# Protein phosphatase 1 regulatory subunit 14A (Ppp1r14a) in Rattus norvegicus [Q99MC0]

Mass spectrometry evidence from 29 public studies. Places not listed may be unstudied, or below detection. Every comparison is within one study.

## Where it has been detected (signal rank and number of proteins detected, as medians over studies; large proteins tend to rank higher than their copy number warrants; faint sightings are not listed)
• spinal dorsal horn; rank 520 of 1700 (1 study)
• cerebral cortex; rank 800 of 3900 (1 study)
• spinal cord; rank 930 of 4900 (3 studies, 750 to 1200)
• lung; rank 1400 of 5100 (3 studies, 480 to 1900)
• frontal cortex; rank 1400 of 4800 (1 study)
• cerebellar white matter; rank 1600 of 4900 (1 study)
• submandibular gland; rank 1700 of 4700 (1 study)
• brain; rank 1400 of 3200 (4 studies, 1000 to 3000)
• nucleus accumbens; rank 2300 of 5900 (2 studies, 1700 to 3000)
• testis; rank 1700 of 2800 (1 study)
• cardiac fibroblasts; rank 1800 of 2800 (1 study)
• trigeminal ganglion; rank 2400 of 4800 (1 study)
• lateral septum; rank 2200 of 3800 (1 study)
• hippocampus; rank 2400 of 4200 (6 studies, 1900 to 5100)
• heart; rank 4600 of 6700 (1 study)
• INS-1E cells; rank 6700 of 10000 (1 study)

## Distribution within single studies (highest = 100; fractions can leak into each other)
• lung 100, testis 18, kidney 8

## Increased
• neonatal rat ventricular myocytes in culture; Tbx18 transduction vs GFP transduction: 1.6-fold (n=5)
• rat primary oligodendrocyte precursor cells differentiated into oligodendrocytes in culture for 72 h after siRNA electroporation; Fbxw7 siRNA knockdown vs non-targeting control siRNA: 1.9-fold (n=5)

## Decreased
• hippocampus of 8.5-month-old male rats; NHE6 knockout vs wild type: 1.8-fold (n=7)
• lung tissue of rats; 24 h after oleic acid vs before treatment: 1.5-fold (n=3)

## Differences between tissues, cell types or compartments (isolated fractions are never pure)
• Rattus norvegicus; cardiac fibroblasts vs cardiomyocytes: 2.8-fold higher (n=3)
• Rattus norvegicus INS-1E cells; cytoplasm vs total lysate: 2.2-fold higher (n=3)
• Rattus norvegicus; kidney vs lung: 25-fold lower (n=8, technical repeats)
• Rattus norvegicus; lung vs kidney: 12-fold higher (n=4)